## Oryza sativa Os07g0564700 (Os07g0564700 protein)

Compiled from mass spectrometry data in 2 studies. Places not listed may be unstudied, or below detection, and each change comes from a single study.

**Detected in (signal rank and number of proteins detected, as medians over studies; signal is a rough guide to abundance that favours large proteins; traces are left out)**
* seedling [no. 1900 of 4200 (1 study)]
* shoot [no. 1900 of 4300 (1 study)]
* shoot (Oryza sativa with Rhizoctonia solani) [no. 2000 of 4300 (1 study)]